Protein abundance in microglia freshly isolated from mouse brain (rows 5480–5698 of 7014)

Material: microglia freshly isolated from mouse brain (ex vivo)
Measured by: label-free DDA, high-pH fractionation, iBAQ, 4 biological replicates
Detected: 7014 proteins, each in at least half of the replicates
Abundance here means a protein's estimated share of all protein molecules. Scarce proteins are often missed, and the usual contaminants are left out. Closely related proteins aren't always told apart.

rank	gene	accession	amount (ppm)	detected_in
5480	Bap1	Q99PU7	1	4/4
5481	Scmh1	Q8K214	1	4/4
5482	Slc25a40	Q8BGP6	1	4/4
5483	Fbrs	Q8R089	0.99	4/4
5484	Marchf1	Q6NZQ8	0.99	4/4
5485	Tnks1bp1	P58871	0.99	4/4
5486	Qrsl1	Q9CZN8	0.99	4/4
5487	Mtif3	Q9CZD5	0.99	4/4
5488	Nin	Q61043	0.99	4/4
5489	Dpy19l4	A2AJQ3	0.99	4/4
5490	Clk2	O35491	0.99	4/4
5491	Fn1	P11276	0.99	4/4
5492	Plcb1	Q9Z1B3	0.99	4/4
5493	Znf574	Q8BY46	0.99	4/4
5494	Fer	P70451	0.99	4/4
5495	Rrad	O88667	0.99	4/4
5496	Sh3bp2	Q06649	0.99	4/4
5497	Zc3h7a	E9PWW6	0.98	4/4
5498	Kifap3	P70188	0.98	4/4
5499	Cma1	P21844	0.98	4/4
5500	Txndc15	Q6P6J9	0.98	4/4
5501	Vasn	Q9CZT5	0.98	4/4
5502	Tmem259	Q8CIV2	0.98	4/4
5503	Phkg2	Q9DB30	0.98	4/4
5504	Inpp4a	Q9EPW0	0.98	4/4
5505	Crmp1	P97427	0.98	4/4
5506	Smox	Q99K82	0.98	4/4
5507	Q149G0	Q149G0	0.97	3/4
5508	Sbf2	E9PXF8	0.97	4/4
5509	Wipi1	Q8R3E3	0.97	4/4
5510	Nrip1	Q8CBD1	0.97	4/4
5511	Dusp22	Q99N11	0.97	4/4
5512	Stard10	Q9JMD3	0.97	3/4
5513	Blzf1	Q8R2X8	0.97	4/4
5514	Camk2b	P28652	0.97	3/4
5515	Mvk	Q9R008	0.96	4/4
5516	Rcbtb1	Q6NXM2	0.96	4/4
5517	Map6d1	Q14BB9	0.96	4/4
5518	Pid1	Q3UBG2	0.96	3/4
5519	Utrn	E9Q6R7	0.96	4/4
5520	Chfr	Q810L3	0.96	4/4
5521	Psd4	Q8BLR5	0.96	4/4
5522	Q9D7E4	Q9D7E4	0.96	4/4
5523	Rnf138	Q9CQE0	0.96	3/4
5524	Clcn3	P51791	0.96	4/4
5525	Macir	Q8VEB3	0.96	4/4
5526	Drosha	Q5HZJ0	0.96	4/4
5527	Flywch1	Q8CI03	0.95	4/4
5528	Dcaf6	Q9DC22	0.95	4/4
5529	Atp11c	Q9QZW0	0.95	4/4
5530	Med26	Q7TN02	0.95	4/4
5531	Pcmtd1	P59913	0.95	4/4
5532	Pdcd7	Q9WTY1	0.95	4/4
5533	Ccr5	P51682	0.95	4/4
5534	Zbtb45	Q52KG4	0.95	4/4
5535	Dpysl5	Q9EQF6	0.95	4/4
5536	Ttc39b	Q8BYY4	0.95	4/4
5537	Bank1	Q80VH0	0.95	4/4
5538	Kbtbd11	Q8BNW9	0.94	4/4
5539	Ap3b2	Q9JME5	0.94	4/4
5540	Atl1	Q8BH66	0.94	4/4
5541	Slain1	Q68FF7	0.94	2/4
5542	Cdh5	P55284	0.94	4/4
5543	Etv3	Q8R4Z4	0.94	4/4
5544	Fbxo45	Q8K3B1	0.94	4/4
5545	Ints6	Q6PCM2	0.94	4/4
5546	Nlrp3	Q8R4B8	0.94	4/4
5547	Ankrd11	E9Q4F7	0.93	4/4
5548	Sft2d3	Q9CSV6	0.93	3/4
5549	Pvalb	P32848	0.93	4/4
5550	Spg7	Q3ULF4	0.93	4/4
5551	Serinc1	Q9QZI8	0.93	4/4
5552	Map3k4	O08648	0.93	4/4
5553	L3mbtl2	P59178	0.93	3/4
5554	Pabir1	Q9DB52	0.93	4/4
5555	Aff1	O88573	0.92	4/4
5556	Golm2	Q6P2L7	0.92	4/4
5557	Prkch	P23298	0.92	4/4
5558	Stk38l	Q7TSE6	0.92	4/4
5559	Chst14	Q80V53	0.92	4/4
5560	Ehd3	Q9QXY6	0.92	4/4
5561	Clcn4	Q61418	0.92	4/4
5562	Wrap73	Q9JM98	0.92	4/4
5563	Tnfaip3	Q60769	0.92	4/4
5564	Slc11a1	P41251	0.92	3/4
5565	Phf20	Q8BLG0	0.92	4/4
5566	Ttc13	A0A1L1SSC7	0.91	4/4
5567	Tmem222	Q8BVA2	0.91	4/4
5568	Yeats2	Q3TUF7	0.91	4/4
5569	Pot1	Q91WC1	0.91	4/4
5570	Rlbp1	Q9Z275	0.91	4/4
5571	Spata6	Q3U6K5	0.91	4/4
5572	Arhgap31	A6X8Z5	0.9	4/4
5573	Wdr47	Q8CGF6	0.9	4/4
5574	Riok3	Q9DBU3	0.9	4/4
5575	Atxn1	P54254	0.9	4/4
5576	Arhgef18	Q6P9R4	0.9	4/4
5577	Usp22	Q5DU02	0.9	4/4
5578	Kif1c	O35071	0.9	4/4
5579	Apod	P51910	0.9	4/4
5580	Nsd2	Q8BVE8	0.9	4/4
5581	Smurf2	A2A5Z6	0.9	4/4
5582	Ablim1	Q8K4G5	0.9	4/4
5583	R3hdm1	E9Q9Q2	0.9	4/4
5584	Arhgef12	Q8R4H2	0.9	4/4
5585	Naa80	Q9R123	0.9	4/4
5586	Mettl5	Q8K1A0	0.9	3/4
5587	Tnip1	Q9WUU8	0.9	4/4
5588	Ammecr1l	Q8JZZ6	0.89	4/4
5589	Pank4	Q80YV4	0.89	4/4
5590	Baz2a	Q91YE5	0.89	4/4
5591	Crtc2	Q3U182	0.89	4/4
5592	Tmem39b	Q810L4	0.88	4/4
5593	Ndufaf5	A2APY7	0.88	4/4
5594	Abcb8	Q9CXJ4	0.87	4/4
5595	Det1	Q9D0A0	0.87	4/4
5596	Tsc1	Q9EP53	0.87	4/4
5597	Jun	P05627	0.87	4/4
5598	Selenoi	Q80TA1	0.87	4/4
5599	Rfx3	P48381	0.87	4/4
5600	Klhl7	Q8BUL5	0.87	4/4
5601	Cflar	O35732	0.86	4/4
5602	Mtx3	D3YTP3	0.86	4/4
5603	Usp34	Q6ZQ93	0.86	4/4
5604	Rhag	Q9QUT0	0.86	3/4
5605	Ss18l1	Q8BW22	0.86	3/4
5606	Strada	Q3UUJ4	0.86	4/4
5607	Med7	Q9CZB6	0.86	4/4
5608	Prnp	P04925	0.86	3/4
5609	Ehhadh	Q9DBM2	0.85	4/4
5610	Abi2	P62484	0.85	3/4
5611	Slc25a16	Q8C0K5	0.85	4/4
5612	Mtrf1	Q8K126	0.85	2/4
5613	Gpatch2l	Q6PE65	0.85	4/4
5614	Mapkapk3	Q3UMW7	0.85	4/4
5615	Gca	Q8VC88	0.85	4/4
5616	Epm2aip1	Q8VEH5	0.85	4/4
5617	Phka1	P18826	0.85	4/4
5618	Rpp21	Q8R040	0.85	4/4
5619	Zzz3	Q6KAQ7	0.84	4/4
5620	Gng2	P63213	0.84	4/4
5621	Csnk1g1	Q8BTH8	0.84	4/4
5622	Cep131	Q62036	0.84	4/4
5623	Mapk8ip3	Q9ESN9	0.84	4/4
5624	Tmed8	Q3UHI4	0.84	4/4
5625	Uqcc4	Q6RUT7	0.84	4/4
5626	Znhit3	Q9CQK1	0.84	3/4
5627	Map6	Q7TSJ2	0.83	4/4
5628	C2cd2	E9Q3C1	0.83	4/4
5629	Gtdc1	Q8BW56	0.83	4/4
5630	Hacl1	Q9QXE0	0.83	4/4
5631	Rapgef5	Q8C0Q9	0.83	4/4
5632	Efr3a	Q8BG67	0.83	4/4
5633	Dusp7	Q91Z46	0.83	4/4
5634	Znf518a	B2RRF6	0.83	4/4
5635	Magi1	Q6RHR9	0.82	4/4
5636	Rlim	Q9WTV7	0.82	4/4
5637	Ctdsp1	P58466	0.82	4/4
5638	Ccnq	Q8QZR8	0.82	4/4
5639	Cspg5	Q71M36	0.82	3/4
5640	Nsmce4a	G3XA30	0.82	4/4
5641	Xaf1	Q5NBU8	0.82	4/4
5642	Ccdc59	Q8R2N0	0.81	2/4
5643	Rad9a	Q9Z0F6	0.81	4/4
5644	Prkcg	P63318	0.81	3/4
5645	Adat1	Q9JHI2	0.81	4/4
5646	Crcp	O35427	0.81	4/4
5647	Tab2	Q99K90	0.81	4/4
5648	Rb1cc1	Q9ESK9	0.81	4/4
5649	Vgll4	Q80V24	0.81	3/4
5650	Gcnt1	Q09324	0.81	4/4
5651	Ythdc2	B2RR83	0.81	4/4
5652	Edem2	Q8BJT9	0.81	4/4
5653	Cass4	Q08EC4	0.81	4/4
5654	Q9CR55	Q9CR55	0.81	4/4
5655	Rad17	Q6NXW6	0.81	4/4
5656	Simc1	E9Q6E9	0.8	4/4
5657	Phka2	Q8BWJ3	0.8	4/4
5658	Senp2	Q91ZX6	0.8	4/4
5659	Ubr3	Q5U430	0.8	4/4
5660	Snrnp48	Q9D361	0.8	4/4
5661	Marf1	Q8BJ34	0.8	4/4
5662	Hdac8	Q8VH37	0.8	4/4
5663	Sidt2	Q8CIF6	0.8	4/4
5664	Capn7	Q9R1S8	0.8	4/4
5665	Orc2	Q60862	0.8	4/4
5666	Amph	Q7TQF7	0.8	4/4
5667	Ecsit	Q9QZH6	0.79	4/4
5668	S100pbp	Q9D5K4	0.79	4/4
5669	Rac3	P60764	0.79	4/4
5670	Slc4a7	Q8BTY2	0.79	4/4
5671	Pdxp	P60487	0.79	4/4
5672	Fuca1	Q99LJ1	0.79	4/4
5673	Pkn2	Q8BWW9	0.79	4/4
5674	Pdp1	Q3UV70	0.79	4/4
5675	Atp2a3	Q64518	0.79	4/4
5676	Zfp292	Q9Z2U2	0.79	4/4
5677	Slc23a2	Q9EPR4	0.79	3/4
5678	Tusc3	Q8BTV1	0.78	4/4
5679	Suv39h1	O54864	0.78	4/4
5680	Dmtn	Q9WV69	0.78	3/4
5681	Cbs	Q91WT9	0.78	4/4
5682	Rhoh	Q9D3G9	0.78	4/4
5683	Glb1l	Q8VC60	0.78	4/4
5684	Sla	Q60898	0.78	4/4
5685	Usp35	M0QWN7	0.78	4/4
5686	Ttc12	Q8BW49	0.78	3/4
5687	Ehbp1l1	Q99MS7	0.78	4/4
5688	Ccdc91	Q9D8L5	0.77	4/4
5689	Tfcp2	Q9ERA0	0.77	4/4
5690	Scai	Q8C8N2	0.77	4/4
5691	Tmem87b	Q8BKU8	0.77	4/4
5692	Ebag9	Q9D0V7	0.77	4/4
5693	Ehbp1	Q69ZW3	0.77	4/4
5694	Trim35	Q8C006	0.76	4/4
5695	Abcc4	E9Q236	0.76	4/4
5696	Trim30a	P15533	0.76	4/4
5697	Rps6kb1	Q8BSK8	0.76	3/4
5698	Secisbp2l	Q6A098	0.76	4/4